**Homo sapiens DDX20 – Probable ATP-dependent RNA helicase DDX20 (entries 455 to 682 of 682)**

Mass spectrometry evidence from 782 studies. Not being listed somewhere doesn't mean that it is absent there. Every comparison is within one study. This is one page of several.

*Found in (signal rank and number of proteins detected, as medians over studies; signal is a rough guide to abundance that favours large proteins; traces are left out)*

peripheral blood AML blasts | no. 3700 of 5500 (1 study)
lung endothelial cells | no. 4600 of 8500 (1 study)
brain organoids (Homo sapiens with Oropouche virus) | no. 3600 of 5200 (1 study)
aortic endothelial cells | no. 4700 of 8600 (1 study)
OVCAR-3 cells | no. 4700 of 8700 (2 studies, 4300 to 5100)
vertebra | no. 3800 of 5700 (1 study)
patient-derived tumoroids | no. 4100 of 6600 (1 study)
IMR-90 cells | no. 4400 of 7500 (1 study)
bone marrow mesenchymal stromal cells | no. 3900 of 5800 (1 study)
naive T cells | no. 3700 of 5400 (1 study)
astrocytes (Homo sapiens with Severe acute respiratory syndrome coronavirus 2) | no. 3800 of 5600 (1 study)
kidney endothelial cells | no. 4700 of 8500 (1 study)
iPSC-derived dopaminergic neurons | no. 4800 of 8800 (1 study)
cortical organoids | no. 4000 of 6100 (1 study)
astrocytes (Homo sapiens with Human immunodeficiency virus 1 with Severe acute respiratory syndrome coronavirus 2) | no. 3900 of 5600 (1 study)
ovarian tumor | no. 4700 of 8100 (2 studies, 3600 to 5800)
dermal fibroblasts | no. 4100 of 6200 (4 studies, 3800 to 4500)
cardiac endothelial cells | no. 4900 of 8400 (1 study)
liver endothelial cells | no. 4900 of 8400 (1 study)
skin organoid epidermis | no. 4500 of 7100 (1 study)
bone marrow plasma cells | no. 4100 of 5900 (1 study)
endothelial colony forming cells | no. 4900 of 8300 (1 study)
pancreatic islets | no. 4500 of 6900 (1 study)
cardiac organoids | no. 4400 of 6600 (1 study)
colorectal tumor | no. 5500 of 10000 (1 study)
prefrontal cortex | no. 5200 of 8500 (1 study)
blood outgrowth endothelial cells | no. 5200 of 8300 (1 study)
microglia | no. 5000 of 7200 (1 study)

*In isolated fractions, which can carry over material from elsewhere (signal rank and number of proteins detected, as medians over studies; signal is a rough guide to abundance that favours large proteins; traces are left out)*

HEK293 cells, polysome fractions 9-10 | no. 130 of 2900 (1 study)
HEK293 cells, polysome fractions 11-20 | no. 160 of 2300 (1 study)
HEK293T cells, microsomes | no. 360 of 6400 (1 study)
Huh7 cells, cytoplasm | no. 540 of 5700 (1 study)
T47D cells, mitochondria | no. 340 of 2100 (1 study)
HEK293T cells, extracellular vesicles | no. 480 of 4200 (1 study)
HEK293F cells, sucrose cushion pellet | no. 460 of 2000 (1 study)
rhabdomyosarcoma cells, membranes | no. 690 of 4500 (1 study)
naive pluripotent stem cells, chromatin | no. 890 of 5600 (1 study)
MCF-12F cells, mitochondria | no. 600 of 2100 (1 study)
virions (Zaire ebolavirus with Homo sapiens) | no. 890 of 3300 (1 study)
HEK293F cells, cytoplasm | no. 1200 of 5700 (1 study)
Huh7 cells, nucleus | no. 1100 of 4200 (1 study)
fibroblasts, organelles (Homo sapiens with Murine respirovirus) | no. 1500 of 6700 (1 study)
HEK293 cells, chromatin | no. 1200 of 4500 (1 study)
fibroblasts, organelles | no. 1500 of 6700 (1 study)
K562 cells, NP-40-soluble fraction | no. 1400 of 5400 (1 study)
BLaER1 cells, chromatin | no. 1400 of 4800 (1 study)
fibroblasts, cytosol | no. 1600 of 6100 (1 study)
fibroblasts, cytosol (Homo sapiens with Murine respirovirus) | no. 1700 of 5900 (1 study)

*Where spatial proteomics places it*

nucleus | U2OS cells, NCI-H1975 cells, NCI-H2009 cells
high-density nucleosol, including ribosome | HCC827 cells, MCF7 cells, NCI-H322 cells, U251 cells

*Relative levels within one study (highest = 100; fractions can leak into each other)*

induced pluripotent stem cells 100, embryoid bodies 85, foreskin fibroblasts 57
UT-7 cells 100, HL-60 cells 100, U-937 cells 96, SIG-M5 cells 90, down to MOLM-13 cells 47
A375 cells 100, SH-4 cells 97, RPMI-7951 cells 80, SK-MEL-3 cells 76, down to G-361 cells 32
KYSE-270 cells 100, COR-L24 cells 82, SU.86.86 cells 61, TT cells 41
induced pluripotent stem cells 100, HUVEC 53, iPSC-derived endothelial cells 38
HEK293T cells 100, HCT116 cells 79, U2OS cells 72, RPE1 cells 47
HLE cells 100, HuH-1 cells 98, HLF cells 93, HuH-6 cells 88, down to PLC/PRF/5 cells 38
MIA PaCa-2 cells 100, Panc 10.05 cells 96, HPAC cells 78, PANC-1 cells 61, down to SW1990 cells 42
HLE cells 100, HuH-1 cells 99, HLF cells 93, Huh-6 cells 88, down to PLC/PRF/5 cells 38
A2780 cells 100, ES-2 cells 81, IGROV1 cells 71, OVSAHO cells 69, down to KURAMOCHI cells 33
T47D cells mitochondria 100, MCF-12F cells mitochondria 65, MDA-MB-231 cells mitochondria 13
fractions of HEK293T cells: microsomes 100, REEP5-positive ER membrane vesicles 50, whole 40
fractions of HEK293T cells: microsomes 100, SEC61b-positive ER membrane vesicles 74, whole 38
fractions of MDA-MB-231 cells: small extracellular vesicles 100, blebbisomes 43, motile vesicles 31, large extracellular vesicles 21

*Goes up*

human A549 lung carcinoma cells | PRDX6 knockdown vs control siRNA, both with 4 Gy ionizing radiation | 2.2× (n=3)
primary B cells isolated from human peripheral blood and cultured | EBV infection (2 days) vs uninfected | 2.1× (n=3)
primary B cells isolated from human peripheral blood and cultured | EBV infection (4 days) vs uninfected | 2.2× (n=3)
primary B cells isolated from human peripheral blood and cultured | EBV infection (7 days) vs uninfected | 1.8× (n=3)
primary B cells isolated from human peripheral blood and cultured | EBV infection (14 days) vs uninfected | 1.6× (n=3)
primary B cells isolated from human peripheral blood and cultured | EBV infection (28 days) vs uninfected | 1.4× (n=3)
human BT-549 breast cancer cells vs human MCF-10A breast epithelial cells | BT-549 triple-negative breast cancer cells vs non-tumorigenic MCF-10A cells | 4.5× (n=9)
primary chronic lymphocytic leukemia B cells from peripheral blood of patients, cultured ex vivo | 48 h after BCR stimulation vs before stimulation | 2.4× (n=6)
human HCT116 colorectal carcinoma cells | auranofin vs untreated control | 1.6× (n=3)
urea-soluble insoluble fraction of human HEK293 cells transfected with huntingtin exon 1 constructs | Httex1 72Q vs Httex1 16Q | 2.8× (n=3)
urea-soluble insoluble fraction of human HEK293 cells transfected with huntingtin exon 1 constructs | Httex1 72Q-GFP vs GFP alone | 1.8× (n=3)
human HFF-1 foreskin fibroblasts | HCMV infection (72 h) vs mock, in wild-type cells | 1.5× (n=4)
human HFF-1 foreskin fibroblasts | HCMV infection (72 h) vs mock, in ZAP knockout cells | 1.8× (n=4)
human induced pluripotent stem cells 201B7 vs human dermal fibroblasts HDF1388 in culture | iPSC 201B7 vs parental dermal fibroblasts | 2.7× (n=3)
small extracellular vesicles from the supernatant of human iPSC-derived astrocytes | JC polyomavirus infection (day 14) vs mock infection | quantified only in JCPyV D14 (n=4)
human K029A melanoma cells | chronic BRAF-inhibitor resistant vs parental, both DMSO-treated | 2.1× (n=3)
lysosomes isolated by Lyso-IP from human K562 CRISPRi cells (total lysosomal extract) | MYLIP knockdown vs non-targeting control | 1.6× (n=3)
liver tissue from patients with hepatocellular carcinoma | hepatocellular carcinoma tumor vs adjacent non-tumor tissue | 3.3× (n=124)
human MDA-MB-231 breast cancer cells vs human MCF-10A breast epithelial cells | MDA-MB-231 triple-negative breast cancer cells vs non-tumorigenic MCF-10A cells | 2.9× (n=9)
human NCI-H510 small cell lung cancer cells with doxycycline-inducible ONECUT2 | ONECUT2 induction with doxycycline vs uninduced | 1.6× (n=4)
laser-microdissected cells from formalin-fixed prostate tissue of a patient with signet ring cell carcinoma | signet ring carcinoma cells vs non-cancerous epithelial cells | 1.7× (n=3)
human induced pluripotent stem cell-derived retinal pigment epithelium monolayers | 48 h after enzymatic dissociation vs undissociated monolayer | 1.6× (n=3)

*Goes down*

human 1BR3-hTERT immortalized fibroblasts | 6 Gy irradiation (48 h) vs untreated, in PBRM1 knockout cells | 1.6× (n=2)
human A1847 ovarian cancer cells | dBET6-resistant vs parental | 1.5× (n=4)
human A673 Ewing sarcoma cells with doxycycline-inducible EWSR1-FLI1 shRNA | doxycycline-induced EWSR1-FLI1 knockdown vs untreated | 1.5× (n=3)
human ASC/TERT1 adipose-derived mesenchymal stem cells carrying an empty vector | osteogenic induction for 14 days vs growth medium (day 0), mock control cells | 1.8× (n=3)
human ASC/TERT1 adipose-derived mesenchymal stem cells carrying a control shRNA vector | osteogenic induction for 14 days vs growth medium (day 0), control shRNA cells | 1.6× (n=3)
chromatin fraction of human BLaER1 cells | 24 h after induction vs uninduced, both DMSO vehicle | 1.9× (n=3)
human CD4+ T cells infected in vitro with wild-type HIV-1 | tazemetostat vs DMSO, wild-type HIV-1 infection | 1.7× (n=6)
human cerebral organoids derived from stem cells | day 25 vs day 0 of differentiation | 1.6× (n=4)
human cerebral organoids derived from stem cells | day 43 vs day 0 of differentiation | 1.5× (n=4)
human cerebral organoids derived from stem cells | day 70 vs day 0 of differentiation | 1.6× (n=4)
human cerebral organoids derived from stem cells | day 120 vs day 0 of differentiation | 1.7× (n=4)
10-week cortical organoids differentiated from human induced pluripotent stem cells vs human induced pluripotent stem cells (UCLiOO017-A-1 line) | cortical organoids (IDMA medium) vs undifferentiated iPSCs | 4.4× (n=3)
10-week cortical organoids differentiated from human induced pluripotent stem cells vs human induced pluripotent stem cells (UCLiOO017-A-1 line) | cortical organoids (BrainPhys medium) vs undifferentiated iPSCs | 6.4× (n=3)
embryoid bodies differentiated from human H9 embryonic stem cells vs human H9 embryonic stem cells | embryoid body differentiation vs undifferentiated stem cells | 1.3× (n=3)
embryoid bodies differentiated from human HS980 embryonic stem cells vs human HS980 embryonic stem cells | embryoid body differentiation vs undifferentiated stem cells | 1.6× (n=3)
FACS-sorted erythroid cells from in vitro differentiation of human CD34+ hematopoietic stem and progenitor cells | orthochromatic stage vs polychromatophilic stage | 1.5× (n=4)
human GSC456 glioblastoma stem cells | YRDC knockdown vs control knockdown, both in high threonine medium | 1.3× (n=4)
human HAP1 cells | USP18 knockout vs wild type, both treated with IFN | 1.6× (n=3)
human HCC827 lung adenocarcinoma cells | gefitinib-resistant HCC827/GR vs parental HCC827 | 1.6× (n=3)
human HEK293 cells | MRPS27 knockout vs wild type | 1.5× (n=4)
human HL-60 clone 15 cells | sodium butyrate plus IL-5 (5 days) vs undifferentiated | 1.8× (n=4)
human HT29 colorectal cancer cells | PHD2 and GSTP1 double knockout vs control | 1.5× (n=3)
human hTERT RPE-1 retinal pigment epithelial cells | ionizing radiation-induced senescence vs proliferating cells | 1.9× (n=4)
human imBMEP-A immortalized bone marrow erythroid progenitor cells | day 7 vs day 0 of differentiation | 6.9× (n=8)
induced hepatocytes differentiated from human iPSCs in culture vs human induced pluripotent stem cells | induced hepatocytes vs iPSCs, both control | 4.6× (n=5)
H9 human embryonic stem cells differentiating into induced neurons by NGN2 induction | day 4 vs day 0 of neuronal differentiation | 1.6× (n=2)
H9 human embryonic stem cells differentiating into induced neurons by NGN2 induction | day 6 vs day 0 of neuronal differentiation | 1.9× (n=2)
H9 human embryonic stem cells differentiating into induced neurons by NGN2 induction | day 8 vs day 0 of neuronal differentiation | 2.1× (n=2)
H9 human embryonic stem cells differentiating into induced neurons by NGN2 induction | day 10 vs day 0 of neuronal differentiation | 2.1× (n=2)
H9 human embryonic stem cells differentiating into induced neurons by NGN2 induction | day 12 vs day 0 of neuronal differentiation | 2.1× (n=2)
human iPSC-derived cells carrying doxycycline-inducible NGN2, cultured feeder-free | day 7 of neuronal induction vs undifferentiated iPSCs | 1.7× (n=3)
human iPSC-derived cells carrying doxycycline-inducible NGN2, cultured feeder-free | day 14 of neuronal induction vs undifferentiated iPSCs | 1.7× (n=3)
human iPSC-derived cardiomyocytes | day 60 vs day 5 of maturation, wild type | 9.2× (n=3)
human iPSC-derived cardiomyocytes | day 60 vs day 5 of maturation, cTnC D65A mutant | 10× (n=3)
human iPSC-derived endothelial cells vs human induced pluripotent stem cells | iPSC-derived endothelial cells (day 21) vs undifferentiated iPSCs | 2.4× (n=3)
human induced pluripotent stem cells differentiated into keratinocytes in culture | day 17 of differentiation vs day 0 | 3.4× (n=5)
human KOLF2.1J iPSCs differentiated into neurons in culture | day 3 of neuronal differentiation vs undifferentiated iPSCs | 1.6× (n=5)
human KOLF2.1J iPSCs differentiated into neurons in culture | day 7 of neuronal differentiation vs undifferentiated iPSCs | 3× (n=5)
human KOLF2.1J iPSCs differentiated into neurons in culture | day 10 of neuronal differentiation vs undifferentiated iPSCs | 4.1× (n=5)
human KOLF2.1J iPSCs differentiated into neurons in culture | day 14 of neuronal differentiation vs undifferentiated iPSCs | 5× (n=5); this study has 2 more such comparisons
human NGN3-inducible iPSC-derived neurons (NGN3m line) differentiated in culture | day 5 vs day 0 of doxycycline-induced NGN3 differentiation | 1.7× (n=3)
human Ff-I01 iPSCs differentiated into hepatocyte-like cells in 2D culture | day 7 of differentiation vs day 0 iPSCs | 1.7× (n=3)
human Ff-I01 iPSCs differentiated into hepatocyte-like cells in 2D culture | day 9 of differentiation vs day 0 iPSCs | 1.8× (n=3)
human Ff-I01 iPSCs differentiated into hepatocyte-like cells in 2D culture | day 11 of differentiation vs day 0 iPSCs | 2.2× (n=3)
human Ff-I01 iPSCs differentiated into hepatocyte-like cells in 2D culture | day 13 of differentiation vs day 0 iPSCs | 2.9× (n=3); this study has 2 more such comparisons
human K562 cells with SNORD127 gene inactivated | PMA vs untreated, in SNORD127-inactivated cells | 2× (n=3)
human K562 cells with SNORD98 gene inactivated | PMA vs untreated, in SNORD98-inactivated cells | 1.7× (n=4)
human K562 cells with SNORD91A gene inactivated | PMA vs untreated, in SNORD91A-inactivated cells | 2.1× (n=4)
human LNCaP prostate cancer cells grown as 3D organoids in matrix | apalutamide-resistant vs parental | 1.6× (n=4)
human LUHMES cells differentiated towards neurons in culture | day 15 of differentiation vs day 0, wild type | 2.9× (n=3)
human MCF7 breast cancer cells | long-term estrogen-deprived (LTED) vs parental, both serum-starved and unstimulated | 1.7× (n=3)
human MDA-MB-231 breast cancer cells | palbociclib (7 days) vs DMSO, in serum-containing medium | 2× (n=2)
human MDA-MB-231 breast cancer cells | palbociclib (7 days) vs DMSO, serum-free medium for the last 24 h | 1.6× (n=3)
human MHH-ES-1 Ewing sarcoma cells with doxycycline-inducible EWSR1-FLI1 shRNA | doxycycline-induced EWSR1-FLI1 knockdown vs untreated | 1.5× (n=3)
human MM.1S multiple myeloma cells | E14 (1 µM, 18 h) vs DMSO | 1.6× (n=4)
extracellular vesicles secreted by human MOLM-14 acute myeloid leukemia cells | 100 nM crenolanib vs DMSO control | 1.5× (n=3)
neural progenitor cells differentiated from human induced pluripotent stem cells vs human induced pluripotent stem cells | neural progenitor cells vs pluripotent stem cells | 1.7× (n=6)
human PC3 prostate cancer cells vs human RWPE-1 benign prostate epithelial cells | PC3 prostate cancer cells vs benign RWPE-1 cells, both in MEM | 2× (n=3)
human ReNcell neural stem cells differentiated into neurons | day 3 vs day 0 of neuronal induction, 2D culture | 2× (n=2)
human ReNcell neural stem cells differentiated into neurons | day 8 vs day 0 of neuronal induction, 2D culture | 2.3× (n=2)
human ReNcell neural stem cells differentiated into neurons | day 18 vs day 0 of neuronal induction, 2D culture | 2× (n=2)
human ReNcell neural stem cells differentiated into neurons | day 3 vs day 0 of neuronal induction, 3D culture | 1.4× (n=2)
human RPE1 cells arrested in G1 with palbociclib | palbociclib 6 days vs 2 days | 1.5× (n=3)
human SH-SY5Y neuroblastoma cells | differentiated vs undifferentiated, wild type | 1.5× (n=3)
human SH-SY5Y neuroblastoma cells | retinoic acid in 10% FBS for 6 days vs undifferentiated | 1.8× (n=3)
human SH-SY5Y neuroblastoma cells | retinoic acid then retinoic acid plus TPA in 10% FBS for 6 days vs undifferentiated | 2× (n=3)
human SH-SY5Y neuroblastoma cells | retinoic acid in 3% FBS for 6 days vs undifferentiated | 2× (n=3)
human SH-SY5Y neuroblastoma cells | retinoic acid then retinoic acid plus TPA in 3% FBS for 6 days vs undifferentiated | 1.9× (n=3)
human SH-SY5Y neuroblastoma cells | differentiation for 10 days vs undifferentiated, wild type | 1.8× (n=3)
patient-derived SU-DIPGXIII diffuse midline glioma cells | FB23-2 (8 µM, 24 h) vs DMSO | 2.1× (n=3)
human SW620 colorectal cancer cells | oxaliplatin vs untreated, both with OGT knockdown | 2.3× (n=3)
PMA-differentiated human THP-1 macrophages vs human THP-1 cells | PMA-differentiated M0 macrophages vs undifferentiated THP-1 monocytes | 2.1× (n=3)
human WI-38 fibroblast cells | aging vs control | 1.9×

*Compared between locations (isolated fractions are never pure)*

Homo sapiens | fibroblasts vs iPSCs | 1.7× lower (n=3)
Homo sapiens | foreskin fibroblasts vs H9 embryonic stem cells | 1.5× lower (n=3)
Homo sapiens | foreskin fibroblasts vs HS980 embryonic stem cells | 1.6× lower (n=3)
human HEK293T cells expressing cleavable epitope-tagged REEP5 | microsomes vs cell lysate | 2.3× higher (n=3)
human HEK293T cells expressing cleavable epitope-tagged SEC61b | microsomes vs cell lysate | 2.5× higher (n=3)
Homo sapiens | HLE cells vs PH5CH hepatocytes | 1.6× higher (n=3)
Homo sapiens | HUVECs vs iPSCs | 1.7× lower (n=3)
extracellular vesicles from conditioned medium of human Jurkat cells | 30,000 g pellet vs 10,000 g pellet | 3.4× lower (n=3)
Homo sapiens | KURAMOCHI vs OVSAHO cells | 2.1× lower (n=6)
Homo sapiens | KURAMOCHI vs NIHOVCAR3 cells | 2.1× lower (n=6)
Homo sapiens | liver sinusoidal endothelial cells vs hepatocytes | 4.5× higher (n=3)
Homo sapiens | MCF-7 vs HEK293 cells | 3.2× lower (n=3)
extracellular vesicles from human MDA-MB-231 breast cancer cells | MoVes vs small EVs | 3× lower (n=3)
human neural stem cells | nucleus vs cytosol | 1.6× lower (n=4)
Homo sapiens | SCC-25 cells vs HSC-6 cells | 2× higher (n=3)
Homo sapiens | type 2 vs type 1 fibres, before training | 1.7× lower (n=4)

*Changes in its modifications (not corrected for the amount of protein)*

S268 phosphorylation (Q9UHI6): human HCT116 cells | Salmonella infection (30 min) vs uninfected | 1.5× higher (n=3)
S268 phosphorylation (Q9UHI6): human HCT116 cells | Salmonella infection (2 h) vs uninfected | 2.9× higher (n=3)
S268 phosphorylation (Q9UHI6): human HCT116 cells | Salmonella infection for 2 h vs 30 min | 1.8× higher (n=3)
S268 phosphorylation (Q9UHI6): human retinal pigment epithelial cells | USP7 inhibitor (2 h) vs untreated | 2.9× higher (n=3)
S268 phosphorylation (Q9UHI6): human retinal pigment epithelial cells | USP7 inhibitor (4 h) vs untreated | 5.5× higher (n=2)
S268 phosphorylation (Q9UHI6): human retinal pigment epithelial cells | okadaic acid vs untreated | 1.8× higher (n=3)
S48 phosphorylation (Q9UHI6): human MIA PaCa-2 pancreatic cancer cells | MRTX1257 (24 h) vs DMSO | 1.5× lower (n=4)
S500 phosphorylation (Q9UHI6): human BL-2 Burkitt lymphoma cells | 30 min anti-IgM stimulation vs unstimulated, both with DMSO solvent | 1.3× higher (n=2)
S500 phosphorylation (Q9UHI6): human cardiac myocytes (HCM) in culture | 10% serum (10 min) vs untreated | 2.8× higher (n=4)
S500 phosphorylation (Q9UHI6): human D425 medulloblastoma cells | bFGF (50 ng/ml, 5 min) vs PBS, both with DMSO pretreatment | 2.2× higher (n=3)
S500 phosphorylation (Q9UHI6): human D425 medulloblastoma cells | bFGF (50 ng/ml, 5 min) vs PBS, both with Prostetin pretreatment | 2.2× higher (n=3)
S500 phosphorylation (Q9UHI6): human DLD-1 cells | 10% serum (10 min) vs untreated | 5.6× higher (n=4)
S500 phosphorylation (Q9UHI6): human HaCaT cells | 10% serum (10 min) vs untreated | 14× higher (n=4)
S500 phosphorylation (Q9UHI6): human HCT116 cells | Salmonella infection (30 min) vs uninfected | 2× lower (n=3)
S500 phosphorylation (Q9UHI6): human hepatocellular carcinoma cells, phosphopeptide-enriched | glucagon vs vehicle | 3.5× higher (n=4)
S500 phosphorylation (Q9UHI6): human HepG2 cells | 10% serum (10 min) vs untreated | 3.3× higher (n=4)
S500 phosphorylation (Q9UHI6): human Jurkat T cells | activation for 18 h vs unstimulated | 1.6× lower (n=3)
S500 phosphorylation (Q9UHI6): human MIA PaCa-2 cells | 10% serum (10 min) vs untreated | 2× higher (n=4)
S500 phosphorylation (Q9UHI6): human ML-1 cells | 10% serum (10 min) vs untreated | 6.1× higher (n=4)
S500 phosphorylation (Q9UHI6): human OVCAR5 ovarian cancer cells | cisplatin for 24 h vs untreated, V5-CT45 cells | 2.2× lower (n=4)
S500 phosphorylation (Q9UHI6): human RPE1 epithelial cells | DYRK1B-SFB overexpression (doxycycline, 36 h) vs DYRK1B control line | 1.5× higher (n=2)
S500 phosphorylation (Q9UHI6): human SH-SY5Y neuroblastoma cells, serum-starved for 4 h | 1Ins analog (10 nM, 15 min) vs unstimulated | 2.1× higher (n=6)
S500 phosphorylation (Q9UHI6): human SW-480 colorectal adenocarcinoma cells | LB-100 (4 µM, 12 h) vs untreated | quantified only in LB-100 (n=4)
S672 phosphorylation (Q9UHI6): human 59M ovarian cancer cells | CT45 siRNA vs control siRNA, untreated | 1.7× higher (n=4)
S677 phosphorylation (Q9UHI6): human PANC-1 pancreatic carcinoma cells | vvDD-IL2 vaccinia virus infection vs mock | 1.6× lower (n=4)
S677 phosphorylation (Q9UHI6): human retinal pigment epithelial cells | USP7 inhibitor (4 h) vs untreated | 1.8× lower (n=2)
S677 phosphorylation (Q9UHI6): human retinal pigment epithelial cells | okadaic acid vs untreated | 1.5× lower (n=3)
S677 phosphorylation (Q9UHI6): human RPE1 epithelial cells | DYRK1B-SFB overexpression (doxycycline, 36 h) vs DYRK1B control line | 1.5× lower (n=2)
S678 phosphorylation (Q9UHI6): human 59M ovarian cancer cells | CT45 siRNA vs control siRNA, untreated | 1.6× higher (n=4)
S678 phosphorylation (Q9UHI6): human retinal pigment epithelial cells | USP7 inhibitor (4 h) vs untreated | 1.7× lower (n=2)
S678 phosphorylation (Q9UHI6): human retinal pigment epithelial cells | okadaic acid vs untreated | 1.4× lower (n=3)
S678 phosphorylation (Q9UHI6): human RPE1 epithelial cells | DYRK1B-SFB overexpression (doxycycline, 36 h) vs DYRK1B control line | 1.3× lower (n=2)
S703 phosphorylation (Q9UHI6): human Jurkat T cells | activation for 6 h vs unstimulated | 2× lower (n=3)
S703 phosphorylation (Q9UHI6): human Jurkat T cells | activation for 18 h vs unstimulated | 1.6× lower (n=3)
S703 phosphorylation (Q9UHI6): human OVCAR5 ovarian cancer cells | cisplatin for 24 h vs untreated, V5-CT45 cells | 1.6× higher (n=4)
S703 phosphorylation (Q9UHI6): human pluripotent stem cells differentiating into cerebral organoids | 8 days vs 0 min of differentiation | 1.3× lower (n=4)
S714 phosphorylation (Q9UHI6): human BL-2 Burkitt lymphoma cells | 30 min anti-IgM stimulation vs unstimulated, both with DMSO solvent | 1.3× lower (n=2)
S714 phosphorylation (Q9UHI6): human MIA PaCa-2 pancreatic cancer cells | MRTX1257 (24 h) vs DMSO | 1.9× lower (n=4)
S714 phosphorylation (Q9UHI6): human RPE-1 retinal pigment epithelial cells | DYRK1A(WT)-SFB overexpression vs parental | 1.9× lower (n=4)
S714 phosphorylation (Q9UHI6): human RPE-1 retinal pigment epithelial cells | kinase-dead DYRK1A(K188R)-SFB vs wild-type DYRK1A-SFB overexpression | 2× higher (n=4)
S714 phosphorylation (Q9UHI6): human pluripotent stem cells differentiating into cerebral organoids | 4 days vs 0 min of differentiation | 1.4× lower (n=4)
S714 phosphorylation (Q9UHI6): human pluripotent stem cells differentiating into cerebral organoids | 8 days vs 0 min of differentiation | 1.5× lower (n=4)
T552 phosphorylation (Q9UHI6): human A549-ACE2 cells | SARS-CoV-2 infection (24 h) vs mock | 3.1× higher (n=3)
T552 phosphorylation (Q9UHI6): human BT-474 cells | 10% serum (10 min) vs untreated | 2.2× higher (n=4)
T552 phosphorylation (Q9UHI6): human cardiac myocytes (HCM) in culture | 10% serum (10 min) vs untreated | 3.4× higher (n=4)
T688 phosphorylation (Q9UHI6): washed blood platelets from healthy adult volunteers | CRP-XL (10 µg/ml, 5 min) vs resting | 1.6× lower (n=5)
T705 phosphorylation (Q9UHI6): human BL-2 Burkitt lymphoma cells | 30 min anti-IgM stimulation vs unstimulated, both with DMSO solvent | 1.5× lower (n=2)
Y462 tyrosine phosphorylation (Q9UHI6): human DOHH2 B-cell lymphoma cells | CSK inhibitor (120 min) vs DMSO | 2.2× lower (n=3)
Y711 phosphorylation (Q9UHI6): human BL-2 Burkitt lymphoma cells | 30 min anti-IgM stimulation vs unstimulated, both with DMSO solvent | 2× higher (n=2)
Y711 phosphotyrosine (Q9UHI6): human TMD8 lymphoma cells expressing BTK | pirtobrutinib vs DMSO in BTK L528W cells | 1.4× lower (n=3)
Y756 phosphotyrosine (Q9UHI6): human TMD8 lymphoma cells expressing BTK | BTK L528W vs wild-type BTK, both DMSO-treated | 1.4× lower (n=2)
Y756 phosphotyrosine (Q9UHI6): human TMD8 lymphoma cells expressing BTK | pirtobrutinib vs DMSO in wild-type BTK cells | 1.5× lower (n=2)
Y756 phosphotyrosine (Q9UHI6): human TMD8 lymphoma cells expressing BTK | pirtobrutinib vs DMSO in BTK L528W cells | 3.4× lower (n=3)